Title: LGALS1 (Galectin), Chlorocebus sabaeus [A0A0D9R4M2]

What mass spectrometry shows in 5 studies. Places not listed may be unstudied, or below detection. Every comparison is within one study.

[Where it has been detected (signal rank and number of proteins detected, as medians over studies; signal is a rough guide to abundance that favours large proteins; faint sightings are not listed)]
* COS-7 cells: #64 of 7900 (1 study)
* Vero E6 cells (Chlorocebus sabaeus with Severe acute respiratory syndrome coronavirus 2): #340 of 4300 (4 studies, 110 to 670)
* Vero E6 cells: #500 of 5100 (2 studies, 140 to 860)